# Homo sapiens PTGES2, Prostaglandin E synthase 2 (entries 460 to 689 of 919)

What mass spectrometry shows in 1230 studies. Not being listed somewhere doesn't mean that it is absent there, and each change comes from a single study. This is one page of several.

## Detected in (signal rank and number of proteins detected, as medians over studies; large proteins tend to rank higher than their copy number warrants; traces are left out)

  Tig120 fibroblasts: rank 1600 of 3500 (1 study)
  renal proximal tubular epithelial cells: rank 2400 of 7500 (1 study)
  iPSC-derived podocytes: rank 1600 of 3400 (1 study)
  KG-1a cells: rank 2200 of 6000 (1 study)
  SK-N-BE(2) cells (Homo sapiens with Human alphaherpesvirus 3): rank 2100 of 5600 (1 study)
  low-grade serous ovarian carcinoma cell lines: rank 2100 of 5500 (1 study)
  induced neurons: rank 2300 of 6700 (4 studies, 1500 to 3200)
  melanoma: rank 2400 of 7300 (3 studies, 1300 to 2600)
  OPM-2 cells: rank 2500 of 8100 (1 study)
  U-937 cells: rank 2100 of 5800 (5 studies, 560 to 3100)
  bone marrow mesenchymal stem cells: rank 1800 of 4000 (3 studies, 730 to 2100)
  pancreas: rank 1900 of 4400 (4 studies, 1400 to 2700)
  foreskin fibroblasts: rank 2000 of 5100 (2 studies, 1900 to 2200)
  ovarian carcinoma: rank 1900 of 4400 (1 study)
  AC16 cells (Homo sapiens with Severe acute respiratory syndrome coronavirus 2): rank 1900 of 4400 (1 study)
  renal proximal tubular epithelial cells (Homo sapiens with BK polyomavirus): rank 2500 of 7500 (1 study)
  coronary artery smooth muscle cells: rank 1700 of 3600 (2 studies, 1500 to 1900)
  Huh-7 Lunet cells: rank 1500 of 2700 (1 study)
  skin: rank 1800 of 4200 (4 studies, 1100 to 2400)
  SGBS preadipocytes: rank 1500 of 2600 (1 study)
  NIH:OVCAR-3 cells: rank 2000 of 4900 (1 study)
  Mono-Mac-6 cells: rank 2200 of 6000 (1 study)
  MDA-MB-435 cells: rank 1300 of 2000 (1 study)
  monocytes (Homo sapiens with Zika virus): rank 1500 of 2800 (1 study)
  synovial fibroblasts: rank 2200 of 6000 (1 study)
  anus: rank 1400 of 2600 (1 study)
  U251 cells: rank 2100 of 5400 (3 studies, 1900 to 3200)
  stem cell-derived cerebral organoids: rank 2100 of 5600 (1 study)
  SiHa cells (Homo sapiens with Human papillomavirus type 16): rank 1800 of 3900 (1 study)
  MRC-5 cells: rank 2000 of 4700 (2 studies, 1800 to 2200)
  brain endothelial cells: rank 2700 of 8500 (1 study)
  Hep3B2.1-7 cells: rank 2300 of 6600 (1 study)
  EA.hy926 cells: rank 2600 of 7900 (2 studies, 2100 to 3000)
  NBL-S cells: rank 1800 of 3900 (1 study)
  AMO-1 cells: rank 1800 of 3900 (2 studies, 1300 to 2300)
  differentiated neurons: rank 1600 of 3200 (1 study)
  KGN cells: rank 1800 of 4100 (3 studies, 1600 to 2000)
  ACHN cells: rank 1700 of 3400 (1 study)
  epidermis of skin equivalent: rank 1800 of 3700 (1 study)
  VL-17A cells: rank 2300 of 6100 (1 study)
  cortical organoids: rank 2000 of 4900 (4 studies, 1700 to 2600)
  A549-ACE2 cells (Homo sapiens with Severe acute respiratory syndrome coronavirus 2): rank 2200 of 5700 (3 studies, 1200 to 2300)
  pleura: rank 2200 of 5500 (1 study)
  Jurkat cells: rank 2400 of 6500 (13 studies, middle half 2200 to 3300)
  hepatocyte spheroids: rank 1700 of 3200 (3 studies, 910 to 1700)
  left atrial appendage: rank 1400 of 2200 (1 study)
  cardiac fibroblasts: rank 1700 of 3200 (2 studies, 1300 to 2000)
  macrophages: rank 1800 of 3900 (1 study)
  cardiac endothelial cells: rank 2700 of 8400 (1 study)
  astrocytes: rank 2000 of 4800 (2 studies, 1400 to 2600)
  HEL92.1.7 cells: rank 2200 of 5800 (1 study)
  COR-L24 cells: rank 2700 of 8500 (1 study)
  A549-ACE2 cells: rank 2200 of 5700 (3 studies, 1100 to 2300)
  H441 cells: rank 2600 of 7600 (3 studies, 900 to 2800)
  bone marrow mesenchymal stromal cells: rank 2100 of 4800 (2 studies, 2000 to 2100)
  RD cells (Homo sapiens with Enterovirus A71): rank 1500 of 2600 (1 study)
  CHLA-266 cells: rank 1600 of 2700 (1 study)
  WaGa cells (Homo sapiens with Merkel cell polyomavirus): rank 1900 of 4200 (1 study)
  A549-ACE2 cells (Homo sapiens with Severe acute respiratory syndrome-related coronavirus): rank 2200 of 5700 (1 study)
  HEK293 cells: rank 2400 of 6500 (40 studies, middle half 2000 to 3100)
  SK-N-SH cells: rank 1700 of 3300 (1 study)
  Ramos cells: rank 2400 of 6600 (3 studies, 2100 to 3900)
  SK-N-SH cells (Homo sapiens with West Nile virus): rank 1700 of 3200 (1 study)
  LM2 cells: rank 2600 of 7400 (1 study)
  A375 cells: rank 2300 of 6000 (13 studies, middle half 2000 to 2800)
  IGROV1 cells: rank 2200 of 5200 (1 study)
  fibroblasts (Homo sapiens with Human betaherpesvirus 5): rank 2500 of 6900 (1 study)
  CD34+ hematopoietic stem/progenitor cells: rank 2500 of 7000 (1 study)
  pancreatic β-like cell spheroids: rank 1500 of 2400 (1 study)
  OMM2.5 cells: rank 1700 of 3400 (1 study)
  DLD-1 cells: rank 2100 of 4600 (7 studies, 1600 to 2900)
  double-positive cells: rank 2300 of 5800 (1 study)
  retinal pigment epithelium: rank 2600 of 7100 (1 study)
  CD34+ bone marrow cells: rank 1900 of 4100 (1 study)
  MelJuSo cells: rank 2200 of 5000 (2 studies, 1900 to 2400)
  NCI-H2030 cells: rank 2300 of 5600 (2 studies, 1700 to 2800)
  blastocyst: rank 2300 of 5800 (1 study)
  DU145 cells: rank 2400 of 6200 (2 studies, 1900 to 2900)
  dental pulp stem cells: rank 2000 of 4400 (1 study)
  iPSC-derived cardiomyocyte differentiation culture: rank 2000 of 4400 (1 study)
  liver endothelial cells: rank 2800 of 8400 (1 study)
  H1299 cells: rank 2600 of 7300 (3 studies, 1400 to 3100)
  bone marrow plasma cells: rank 2200 of 4900 (2 studies, 2000 to 2400)
  786-O cells: rank 1400 of 2200 (1 study)
  peripheral blood leukocytes: rank 2000 of 4100 (1 study)
  hepatic stellate cells: rank 2500 of 6400 (1 study)
  triple-negative breast cancer cells: rank 1500 of 2300 (1 study)
  PL-21 cells: rank 2400 of 5700 (1 study)
  RS4;11 cells: rank 2400 of 5800 (1 study)
  skeletal muscle myotubes: rank 1800 of 3400 (2 studies, 1200 to 2400)
  dermal fibroblasts: rank 2300 of 5300 (10 studies, middle half 1800 to 2900)
  OCI-AML3 cells: rank 2200 of 5100 (2 studies, 2100 to 2300)
  induced hepatocytes: rank 2400 of 5900 (1 study)
  neural progenitor cells: rank 2700 of 7300 (3 studies, 2400 to 4000)
  sonicate fluid: rank 1600 of 2700 (1 study)
  SNU-387 cells: rank 2500 of 6300 (2 studies, 1900 to 3100)
  CD8+ CAR-T cells: rank 2500 of 6400 (1 study)
  HAP1 cells: rank 2600 of 7100 (11 studies, middle half 1600 to 3100)
  HEK293 Flp-In cells: rank 2900 of 8400 (1 study)
  substantia nigra: rank 2200 of 4800 (3 studies, 1100 to 3000)
  iPS cells: rank 2000 of 3800 (4 studies, 1800 to 2200)
  QBI-293 cells: rank 2600 of 7000 (1 study)
  Caki-2 cells: rank 1800 of 3300 (1 study)
  Hs 766T cells: rank 1600 of 2400 (2 studies, 1400 to 1700)
  colorectal adenoma: rank 2300 of 5200 (2 studies, 1500 to 3000)
  lymphoma cell lines: rank 3000 of 9100 (1 study)
  bronchial epithelial cells (Homo sapiens with Severe acute respiratory syndrome-related coronavirus): rank 2300 of 5400 (1 study)
  U1 cells (Homo sapiens with Human immunodeficiency virus 1): rank 2600 of 6400 (1 study)
  SK-N-SH cells (Homo sapiens with Japanese encephalitis virus): rank 1800 of 3200 (1 study)
  SUIT-2 cells: rank 1500 of 2100 (1 study)
  THP-1 cells: rank 2400 of 5500 (14 studies, middle half 1700 to 2800)
  gingival fibroblasts (Homo sapiens with Human alphaherpesvirus 1): rank 2300 of 5200 (1 study)
  skin fibroblasts: rank 2100 of 4500 (6 studies, 990 to 3800)
  KURAMOCHI cells: rank 2300 of 5100 (1 study)
  mesenchymal stem cells: rank 2200 of 4800 (4 studies, 1400 to 2900)
  motor cortex: rank 1800 of 3000 (1 study)
  brain microvascular endothelial cells: rank 2200 of 4900 (5 studies, 2000 to 3500)
  lung: rank 2200 of 4600 (6 studies, 450 to 2700)
  HFFF-TERT fibroblasts (Homo sapiens with Human betaherpesvirus 5): rank 2700 of 7000 (2 studies, 2200 to 3200)
  exocrine pancreas: rank 2400 of 5800 (2 studies, 2200 to 2700)
  visceral adipose tissue: rank 1500 of 2300 (1 study)
  cytotrophoblast progenitor cells: rank 1700 of 2900 (1 study)
  liver sinusoidal endothelial cells: rank 2700 of 6800 (1 study)
  NCI-H1650 cells: rank 1900 of 3300 (1 study)
  bronchial epithelial cells: rank 2200 of 4600 (2 studies, 1800 to 2600)
  MM6 cells: rank 2500 of 5900 (1 study)
  SK-OV-3 cells: rank 2300 of 4800 (3 studies, 1500 to 2700)
  OVSAHO cells: rank 2300 of 5000 (1 study)
  SET-2 cells: rank 2500 of 5900 (1 study)
  naive pluripotent stem cells: rank 2100 of 4300 (1 study)
  platelets: rank 1900 of 3500 (3 studies, 1800 to 2300)
  PC-3 and PC-3M cells: rank 1700 of 2600 (1 study)
  podocytes: rank 1700 of 2700 (2 studies, 1600 to 1700)
  HFFF-TERT fibroblasts: rank 2700 of 6900 (2 studies, 2200 to 3200)
  HFFF-TERT fibroblasts (Homo sapiens with Vaccinia virus): rank 2700 of 6900 (2 studies, 2300 to 3200)
  articular chondrocytes: rank 2800 of 7200 (1 study)
  NLF cells: rank 2000 of 3600 (1 study)
  prostate: rank 2200 of 4700 (2 studies, 1800 to 2700)
  umbilical vein endothelial cells: rank 2500 of 5600 (4 studies, 1600 to 3000)
  trophectoderm stem cells: rank 1800 of 3000 (1 study)
  cardiac microtissue: rank 1900 of 3300 (1 study)
  craniopharyngioma: rank 2000 of 3600 (1 study)
  limbal epithelial stem cells: rank 2100 of 4100 (1 study)
  ME-1 cells: rank 2500 of 5800 (1 study)
  hematopoietic stem cells: rank 2000 of 3500 (1 study)
  SW48 cells: rank 1900 of 3400 (1 study)
  UT-7 cells: rank 2600 of 5900 (1 study)
  PeTa cells: rank 2000 of 3700 (1 study)
  Flp-In T-REx 293 cells: rank 3100 of 8300 (1 study)
  MKL-1 cells (Homo sapiens with Merkel cell polyomavirus): rank 2100 of 3900 (1 study)
  iPSC-derived myoblasts: rank 2500 of 5700 (1 study)
  medulloblastoma: rank 2900 of 7700 (2 studies, 2700 to 3200)
  alveolar type 2 epithelial cells: rank 1700 of 2600 (1 study)
  transplanted colon organoids: rank 2300 of 4700 (1 study)
  Mast97 cells: rank 3200 of 8700 (1 study)
  LN-229 cells: rank 1800 of 2900 (1 study)
  ECRF24 cells: rank 2000 of 3300 (1 study)
  HFF-1 cells (Homo sapiens with Human betaherpesvirus 5): rank 2400 of 5100 (1 study)
  C3A cells: rank 2000 of 3400 (1 study)
  fibroblasts: rank 2800 of 6800 (5 studies, 1200 to 5100)
  lentoid bodies: rank 3200 of 8700 (1 study)
  amniotic fluid cells: rank 1800 of 2700 (1 study)
  esophageal epithelium: rank 1700 of 2500 (1 study)
  MO3.13 cells: rank 2000 of 3100 (1 study)
  ML-2 cells: rank 2700 of 5800 (1 study)
  NT2-D1 cells: rank 2500 of 4800 (1 study)
  neuroepithelial stem cells: rank 2000 of 3200 (1 study)
  bronchial epithelial cells (Homo sapiens with Severe acute respiratory syndrome coronavirus 2): rank 2600 of 5400 (1 study)
  BT40 cells: rank 2400 of 4600 (1 study)
  medulloblastoma tumor: rank 3300 of 8300 (1 study)
  thyroid gland: rank 2300 of 4100 (2 studies, 1800 to 2800)
  iPSC-derived midbrain dopaminergic neurons: rank 3000 of 6800 (2 studies, 2800 to 3100)
  hepatocyte-like cells: rank 2100 of 3300 (1 study)
  trophoblast stem cells: rank 2600 of 5200 (2 studies, 2500 to 2700)
  ES-2 cells: rank 2500 of 4800 (1 study)
  SK-HEP-1 cells: rank 2200 of 3600 (1 study)
  induced regulatory T cells: rank 2100 of 3500 (1 study)
  T-REx-293 cells: rank 3100 of 7100 (2 studies, 3000 to 3100)
  AGS cells: rank 2600 of 5300 (3 studies, 2600 to 2800)
  Caki-1 cells: rank 2100 of 3400 (1 study)
  THP-1 cells (Homo sapiens with Mycobacterium marinum): rank 2000 of 3100 (1 study)
  embryoid bodies: rank 3100 of 7200 (1 study)
  IMR-32 cells: rank 2100 of 3200 (1 study)
  ERα-CALUX cells: rank 2500 of 4700 (1 study)
  T2 cells: rank 2500 of 4700 (1 study)
  MFM223 and MDA-MB-231 cells: rank 3100 of 6900 (1 study)
  cartilage chondrocytes: rank 2100 of 3100 (1 study)
  bone marrow mesenchymal progenitor cells: rank 2200 of 3500 (1 study)
  MAST109 cells: rank 3500 of 8700 (1 study)
  neutrophils: rank 2300 of 3900 (2 studies, 1900 to 2800)
  kidney tubules: rank 2600 of 5000 (1 study)
  SeAx cells: rank 2200 of 3500 (1 study)
  skin-derived mast cells: rank 2400 of 4100 (1 study)
  ileum: rank 2200 of 3500 (1 study)
  ARPE-19 cells: rank 3000 of 6600 (2 studies, 2700 to 3400)
  T cells: rank 2400 of 4200 (4 studies, 1300 to 2600)
  low-grade serous ovarian cancer cells: rank 2200 of 3400 (1 study)
  neuroblastoma cells: rank 2300 of 3800 (1 study)
  RCC4 cells: rank 3000 of 6300 (1 study)
  SK-MEL-2 cells: rank 3000 of 6600 (1 study)
  naive T cells: rank 2800 of 5400 (1 study)
  memory T cells: rank 2800 of 5500 (1 study)
  HPNE cells: rank 2600 of 4900 (1 study)
  2102Ep cells: rank 2100 of 3200 (1 study)
  placental villi (Homo sapiens with Zika virus): rank 2100 of 3200 (1 study)
  placenta barrier model: rank 3200 of 7000 (1 study)
  pancreatic tumor epithelium: rank 2100 of 3200 (1 study)
  HFFF2 cells: rank 3100 of 6700 (1 study)
  breast: rank 2900 of 5900 (3 studies, 1600 to 3800)
  colon submucosa/wall: rank 2100 of 3000 (1 study)
  pancreatic cancer cell lines: rank 2300 of 3500 (1 study)
  HGEK-16 gingival keratinocytes (Homo sapiens with Aggregatibacter aphrophilus): rank 2200 of 3300 (1 study)
  HGEK-16 gingival keratinocytes: rank 2100 of 3100 (1 study)
  KCNR cells: rank 3600 of 8700 (1 study)
  HGEK-16 gingival keratinocytes (Homo sapiens with Aggregatibacter actinomycetemcomitans): rank 2200 of 3300 (1 study)
  H226 cells: rank 2200 of 3100 (1 study)
  low-density neutrophils: rank 2200 of 3200 (1 study)
  451Lu cells: rank 2500 of 4000 (1 study)
  femoral artery: rank 2400 of 3600 (1 study)
  KM12 cells: rank 2900 of 5500 (2 studies, 1500 to 4400)
  HEL cells: rank 2900 of 5500 (1 study)
  telencephalic organoids: rank 3100 of 5900 (1 study)
  KARPAS-45 cells: rank 2300 of 3400 (1 study)
  cultured adipocytes: rank 3100 of 6000 (1 study)
  CCRF-CEM cells: rank 2400 of 3600 (1 study)
  HBEC3-KT cells: rank 2700 of 4600 (1 study)
  2-cell embryo: rank 3100 of 6100 (1 study)
  hepatic progenitor cells: rank 2300 of 3400 (1 study)
  activated CD4+ T cells: rank 2400 of 3400 (1 study)
  pancreatic stroma: rank 3000 of 5300 (1 study)